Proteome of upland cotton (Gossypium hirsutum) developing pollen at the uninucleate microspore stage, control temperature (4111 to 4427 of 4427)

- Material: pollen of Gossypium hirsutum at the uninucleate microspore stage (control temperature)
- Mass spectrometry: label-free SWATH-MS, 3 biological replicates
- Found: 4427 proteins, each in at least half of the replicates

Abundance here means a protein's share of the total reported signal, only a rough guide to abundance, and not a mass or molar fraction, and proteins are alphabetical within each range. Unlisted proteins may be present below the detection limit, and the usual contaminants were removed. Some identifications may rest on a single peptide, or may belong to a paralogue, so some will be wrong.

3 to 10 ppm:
- A0A1U8IX63
- A0A1U8JL19
- A0A1U8K9I2
- A0A1U8KBU2
- A0A1U8KXK4
- A0A1U8LJS5
- A0A1U8M8G5
- A0A1U8M970
- A0A1U8MBJ6
- A0A1U8MF14
- A0A1U8MJH6
- A0A1U8NPT6
- A0A1U8NVX0
- A0A1U8P3R3
- A0A1U8PHS4
- A0A1U8PLJ3
- ACO1, aminocyclopropanecarboxylate oxidase
- FLA17, Fasciclin-like arabinogalactan protein 17
- LIM3, LIM domain-containing protein WLIM2b-like
- LOC107886579, Polygalacturonase 1 beta-like protein 3
- LOC107886854, Protein arginine methyltransferase NDUFAF7
- LOC107889027, Perakine reductase isoform X1
- LOC107890867, Annexin
- LOC107891499, Arogenate dehydratase
- LOC107891874, Bifunctional 3-dehydroquinate dehydratase/shikimate dehydrogenase, chloroplastic
- LOC107892335, DUF7906 domain-containing protein
- LOC107893660, Small ribosomal subunit protein mS29
- LOC107897443, Nascent polypeptide-associated complex subunit beta
- LOC107897506, Unconventional myosin-XVIIIa isoform X2
- LOC107897900, PI-PLC X domain-containing protein At5g67130 isoform X1
- LOC107899075, Probable ribosomal protein S11, mitochondrial
- LOC107903474, Acetolactate synthase small subunit 2, chloroplastic
- LOC107904282, Carboxypeptidase
- LOC107904778, Protein M7
- LOC107905081, Uncharacterized protein isoform X2
- LOC107905507, Tubulin beta chain
- LOC107908127, Acetate/butyrate--CoA ligase AAE7, peroxisomal
- LOC107908555, Ras-related protein RABA2a
- LOC107908814, Coatomer subunit alpha
- LOC107908878, PRKR-interacting protein 1
- LOC107909001, Ferredoxin-thioredoxin reductase, variable chain
- LOC107909237, plastoquinol--plastocyanin reductase
- LOC107910598, Pumilio homolog 5
- LOC107912014, Probable methyltransferase PMT27
- LOC107913078, ATPase family AAA domain-containing protein 3C
- LOC107913236, Nicotinate phosphoribosyltransferase
- LOC107914678, Signal peptide peptidase-like 5 isoform X3
- LOC107914825, Glutaredoxin-dependent peroxiredoxin
- LOC107916198, Major strawberry allergen Fra a 1-3
- LOC107916806, Translation initiation factor eIF2B subunit delta
- LOC107917832, 40S ribosomal protein S8
- LOC107919911, ATP-dependent zinc metalloprotease FTSH 12, chloroplastic isoform X1
- LOC107919979, Fructose-bisphosphate aldolase
- LOC107920044, Uncharacterized hydrolase YugF
- LOC107920746, Eukaryotic translation initiation factor NCBP
- LOC107921338, Late embryogenesis abundant protein 46
- LOC107922054, Zinc finger CCCH domain-containing protein 17
- LOC107922158, GAGA-binding transcriptional activator
- LOC107922575, REF/SRPP-like protein At1g67360
- LOC107924745, ATP-dependent Clp protease proteolytic subunit
- LOC107924820, Photosystem I assembly factor PSA3, chloroplastic
- LOC107925215, Heat shock 70 kDa protein 16 isoform X2
- LOC107925905, S-(hydroxymethyl)glutathione dehydrogenase
- LOC107926880, Golgi apparatus membrane protein TVP23
- LOC107926947, fructose-bisphosphate aldolase
- LOC107927097, Transcription initiation factor TFIID subunit 15b
- LOC107927473, phosphoglycerate mutase (2,3-diphosphoglycerate-independent)
- LOC107927812, Transferase At1g60990, chloroplastic
- LOC107928199, Large ribosomal subunit protein uL22c
- LOC107928581, Preprotein translocase subunit SECE1
- LOC107929922, Protein FATTY ACID EXPORT 2, chloroplastic
- LOC107930855, Beta-galactosidase
- LOC107932446, THO complex subunit 4A isoform X1
- LOC107932637, Mitochondrial arginine transporter BAC2 isoform X1
- LOC107932901, Uncharacterized protein
- LOC107933243, Ribosomal protein L19
- LOC107933244, Chaperone protein dnaJ 49
- LOC107933567, Tobamovirus multiplication protein 2A
- LOC107934903, Cullin-3A
- LOC107936318, UPF0664 stress-induced protein C29B12.11c
- LOC107937912, Putative gamma-glutamylcyclotransferase
- LOC107939655, ISWI chromatin-remodeling complex ATPase CHR11
- LOC107941913, Peroxisomal and mitochondrial division factor 2
- LOC107943419, DUF642 domain-containing protein
- LOC107943589, Methyltransferase
- LOC107943609, Uncharacterized protein LOC107943609
- LOC107945247, SUPPRESSOR OF ABI3-5 isoform X4
- LOC107946389, Cell division topological specificity factor homolog, chloroplastic
- LOC107947556, Stress-related protein
- LOC107948827, Organelle RRM domain-containing protein 2, mitochondrial
- LOC107949032, Ferredoxin
- LOC107949108, Pre-mRNA-splicing factor SYF2
- LOC107949231, RING-type E3 ubiquitin transferase
- LOC107950240, Ras-related protein Rab11C isoform X1
- LOC107950700, DNA-(apurinic or apyrimidinic site) endonuclease
- LOC107951850, Protein ROOT HAIR DEFECTIVE 3 homolog
- LOC107952658, UDP-arabinopyranose mutase
- LOC107953543, Uncharacterized protein isoform X1
- LOC107953812, Class V chitinase
- LOC107955246, Uncharacterized protein isoform X1
- LOC107955387, Cytochrome b561 and DOMON domain-containing protein
- LOC107958110, protein-serine/threonine phosphatase
- LOC107958153, Protein DCL homolog, chloroplastic
- LOC107958490, Protein FAM32A-like
- LOC107959377, Flagellar radial spoke protein 5 isoform X1
- LOC107959740, 23 kDa subunit of oxygen evolving system of photosystem II
- LOC107960257, Uncharacterized protein ycf23
- LOC107960480, Glycine-rich cell wall structural protein
- LOC107961287, UPF0098 protein CPn_0877/CP_0992/CPj0877/CpB0906
- LOC107961423, 40S ribosomal protein S8
- LOC107961862, Coiled-coil domain-containing protein SCD2 isoform X1
- LOC107962253, Guanylate-binding protein 1
- LOC107962752, Elongation factor Ts, mitochondrial
- LTP7, Non-specific lipid-transfer protein
- petA, Cytochrome f
- psaB, Photosystem I P700 chlorophyll a apoprotein A2
- Q39797, G.hirsutum (cotton) storage protein (late embryogenesis abundant)
- SGAT, alanine--glyoxylate transaminase

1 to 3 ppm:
- A0A1U8HI05
- A0A1U8HUJ5
- A0A1U8I1Q4
- A0A1U8I6W9
- A0A1U8I7S3
- A0A1U8IN20
- A0A1U8J4Z5
- A0A1U8K2K0
- A0A1U8L0A2
- A0A1U8M5Q2
- A0A1U8MCN2
- A0A1U8N2I6
- A0A1U8NLJ9
- A0A1U8P4C2
- A0A1U8P728
- A0A1U8PA79
- A0A1U8PMU3
- A0A1U8PSC0
- A0A3Q7ZZ41
- I3NMW7, Peroxidase
- LOC107887365, Nodulin-like protein
- LOC107888432, Photosynthetic NDH subunit of subcomplex B 2, chloroplastic
- LOC107889017, Syntaxin-61
- LOC107890446, starch synthase
- LOC107890637, RGG repeats nuclear RNA binding protein A
- LOC107890703, Uncharacterized protein isoform X2
- LOC107890779, Thylakoid lumenal 17.4 kDa protein, chloroplastic
- LOC107891001, UTP--glucose-1-phosphate uridylyltransferase
- LOC107891322, Uncharacterized protein
- LOC107891394, Uncharacterized protein
- LOC107891681, Late embryogenesis abundant protein D-7 isoform X2
- LOC107891724, Phospholipid-transporting ATPase
- LOC107891772, Syntaxin-61 isoform X1
- LOC107891891, Probable peroxygenase 3 isoform X1
- LOC107892814, Uncharacterized protein At5g39570
- LOC107895542, 1,3-beta-glucan synthase
- LOC107896015, Vacuolar sorting protein 39
- LOC107896087, Anther-specific protein LAT52
- LOC107896355, Cell division protein FtsZ homolog 2-1, chloroplastic isoform X2
- LOC107896970, Protein CMSS1
- LOC107897828, Heat shock cognate 70 kDa protein 2
- LOC107898600, Cytochrome P450 71D10
- LOC107898632, Proteasome subunit beta
- LOC107899697, Large ribosomal subunit protein mL54
- LOC107900933, Eukaryotic translation initiation factor 4C
- LOC107903109, Cell wall / vacuolar inhibitor of fructosidase 1
- LOC107903159, Carbonic anhydrase
- LOC107903965, Uncharacterized protein
- LOC107904245, Exocyst complex component Sec8
- LOC107904643, Oleosin G
- LOC107904771, Transmembrane protein
- LOC107905916, Aminomethyltransferase
- LOC107906295, UDP-glycosyltransferase 87A1
- LOC107906636, Superoxide dismutase [Cu-Zn]
- LOC107907129, non-specific serine/threonine protein kinase
- LOC107907208, signal peptidase I
- LOC107908774, Coatomer subunit gamma
- LOC107908998, Alpha-galactosidase
- LOC107909482, Aspartyl protease family protein 1
- LOC107909614, Non-functional NADPH-dependent codeinone reductase 2
- LOC107909630, Deoxynucleoside triphosphate triphosphohydrolase SAMHD1 homolog isoform X1
- LOC107909640, alpha,alpha-trehalose-phosphate synthase (UDP-forming)
- LOC107910526, Novel plant SNARE 13
- LOC107912354, Afadin- and alpha-actinin-binding protein isoform X2
- LOC107912414, Isoamylase 2, chloroplastic-like
- LOC107912607, Splicing factor ESS-2 homolog
- LOC107912675, 60S ribosomal protein L18a
- LOC107912700, Protein CROWDED NUCLEI 1
- LOC107912843, La-related protein 1C
- LOC107913117, 33 kDa subunit of oxygen evolving system of photosystem II
- LOC107913356, Cytochrome c oxidase subunit 6a, mitochondrial
- LOC107913697, Protein RRP6-like 2
- LOC107914011, Mitochondrial phosphate carrier protein 3, mitochondrial
- LOC107914078, Uncharacterized protein
- LOC107914590, Uncharacterized protein
- LOC107914591, 60S ribosomal protein L5
- LOC107915126, Histone H1
- LOC107915278, Calvin cycle protein CP12-3, chloroplastic
- LOC107916785, Cell division control protein 2 homolog D
- LOC107916855, Uncharacterized protein
- LOC107917837, Isopentenyl-diphosphate delta-isomerase
- LOC107918493, Uncharacterized protein isoform X4
- LOC107919430, Dynamin-related protein 3A
- LOC107919818, Monosaccharide-sensing protein 2-like
- LOC107920226, Methyltransferase
- LOC107920255, WD40 repeat-containing protein SMU1
- LOC107920262, ATP-dependent Clp protease ATP-binding subunit CLPT2, chloroplastic
- LOC107920602, V-type proton ATPase subunit G
- LOC107920828, Uncharacterized protein
- LOC107921938, Late embryogenesis abundant protein D-113-like
- LOC107922286, PsbP domain-containing protein 3, chloroplastic
- LOC107922504, 5-formyltetrahydrofolate cyclo-ligase-like protein COG0212
- LOC107922595, 40S ribosomal protein S8
- LOC107922820, Protein GET1 isoform X3
- LOC107923656, Late embryogenesis abundant protein 3
- LOC107923703, CRIB domain-containing protein RIC7
- LOC107924373, Regulator of nonsense transcripts UPF3 isoform X3
- LOC107924390, BPI/LBP family protein At1g04970 isoform X1
- LOC107924534, 60S ribosomal protein L13a-4
- LOC107925098, Berberine bridge enzyme-like 7
- LOC107925138, Sm protein B
- LOC107925161, FYVE-type domain-containing protein
- LOC107925236, Clathrin light chain
- LOC107926033, Titin homolog isoform X2
- LOC107926228, V-type proton ATPase subunit S1/VOA1 transmembrane domain-containing protein
- LOC107926271, Calmodulin-binding protein 60 B
- LOC107926886, SWR1-complex protein 4 isoform X2
- LOC107928222, Mediator of RNA polymerase II transcription subunit 27
- LOC107930054, Thylakoid lumenal 15 kDa protein 1, chloroplastic
- LOC107931017, Golgin candidate 2
- LOC107931297, Amine oxidase
- LOC107932241, LOW QUALITY PROTEIN: oligouridylate-binding protein 1
- LOC107932815, Transmembrane protein
- LOC107933531, Rhodanese-like domain-containing protein 4, chloroplastic
- LOC107934208, Protein TONNEAU 1a
- LOC107936549, Phosphatidylinositol/phosphatidylcholine transfer protein SFH12 isoform X2
- LOC107936847, Protease Do-like 2, chloroplastic
- LOC107937089, Protein transport protein Sec61 subunit gamma-like
- LOC107937273, Probable polygalacturonase At1g80170
- LOC107937603, Rhomboid-like protein 19
- LOC107937805, Protein STRICTOSIDINE SYNTHASE-LIKE 5
- LOC107937826, Phosphoinositide phosphatase SAC7
- LOC107938830, Protein CREG2
- LOC107939037, Importin subunit alpha
- LOC107939077, procollagen-proline 4-dioxygenase
- LOC107939311, Triose phosphate/phosphate translocator, non-green plastid, chloroplastic isoform X2
- LOC107940261, Probable arabinosyltransferase ARAD1
- LOC107940767, starch synthase
- LOC107941453, glycerophosphodiester phosphodiesterase
- LOC107941621, Pollen allergen Che a 1-like
- LOC107942537, Chaperone protein dnaJ 13
- LOC107943926, O-fucosyltransferase family protein
- LOC107944192, Phospholipid:diacylglycerol acyltransferase 1
- LOC107945101, Isocitrate dehydrogenase [NAD] regulatory subunit 1, mitochondrial isoform X1
- LOC107945153, Probable beta-D-xylosidase 5
- LOC107946070, O-methyltransferase 1, chloroplastic
- LOC107946084, WD repeat-containing protein GTS1
- LOC107946697, Light-harvesting complex-like protein 3 isotype 2, chloroplastic
- LOC107946708, Poly(U)-specific endoribonuclease-A
- LOC107946711, ATP synthase subunit delta', mitochondrial
- LOC107946716, Haloacid dehalogenase-like hydrolase domain-containing protein Sgpp isoform X1
- LOC107947269, Plastid division protein PDV1
- LOC107947319, Heat shock protein 83
- LOC107948512, 40S ribosomal protein S5
- LOC107948914, NADPH-dependent aldo-keto reductase, chloroplastic
- LOC107949224, Protein FAR1-RELATED SEQUENCE
- LOC107950547, Protein EXORDIUM-like 6
- LOC107950603, Glycosyltransferase
- LOC107950659, Intracellular protein transport protein USO1-like
- LOC107951262, Cleavage and polyadenylation specificity factor subunit 6
- LOC107953346, Uncharacterized protein isoform X2
- LOC107953641, Rho GDP-dissociation inhibitor 1-like
- LOC107953946, Expansin
- LOC107954270, Uncharacterized protein
- LOC107954437, Cytochrome b5
- LOC107954710, Zinc finger CCCH domain-containing protein 3
- LOC107954949, Heat shock protein 90-6, mitochondrial
- LOC107954997, Subtilisin-like protease SBT5.3
- LOC107957609, Vacuolar proton pump subunit B
- LOC107958279, glucan endo-1,3-beta-D-glucosidase
- LOC107958831, Pectinesterase inhibitor 3
- LOC107958961, Probable sugar phosphate/phosphate translocator At4g32390
- LOC107959227, J domain-containing protein spf31
- LOC107959573, Uncharacterized protein isoform X2
- LOC107959851, Carbonic anhydrase
- LOC107959857, 50S ribosomal protein L12, chloroplastic
- LOC107959905, Protein SIEVE ELEMENT OCCLUSION B
- LOC107962605, Methyl-CpG-binding domain-containing protein 11
- LOC107962691, Vacuolar protein sorting-associated protein 32 homolog 2
- TPS1, (+)-delta-cadinene synthase
- U5HTS8

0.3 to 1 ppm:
- A0A1U8IX03
- A0A1U8LVP9
- A0A1U8MSM9
- A0A1U8Q057
- LOC107886394, Lon protease homolog 2, peroxisomal
- LOC107893443, Probable sugar phosphate/phosphate translocator At5g25400
- LOC107900816, LOW QUALITY PROTEIN: GTPase LSG1-2
- LOC107901956, ATP synthase gamma chain, chloroplastic
- LOC107910720, Transmembrane and coiled-coil domain-containing protein 4 isoform X2
- LOC107913370, Probable plastid-lipid-associated protein 12, chloroplastic isoform X1
- LOC107915913, Protein DMP2
- LOC107921798, Uncharacterized protein
- LOC107922717, Uncharacterized protein
- LOC107923819, Vacuolar proton pump subunit B
- LOC107930365, dynamin GTPase
- LOC107930432, 7-dehydrocholesterol reductase
- LOC107932255, O-acyltransferase
- LOC107933306, Translocase of chloroplast 159, chloroplastic
- LOC107934003, GBF-interacting protein 1-like isoform X2
- LOC107936009, 4-coumarate--CoA ligase-like 7
- LOC107937420, Leucine carboxyl methyltransferase 1 homolog
- LOC107945476, Protein Mpv17
- LOC107952035, Aldehyde dehydrogenase
- LOC107952069, COP1-interactive protein 1
- LOC107959255, FHA domain-containing protein
- LOC107961921, GDSL esterase/lipase At5g33370
- MPK28, mitogen-activated protein kinase

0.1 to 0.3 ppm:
- LOC107918812, Photosynthetic NDH subunit of lumenal location 2, chloroplastic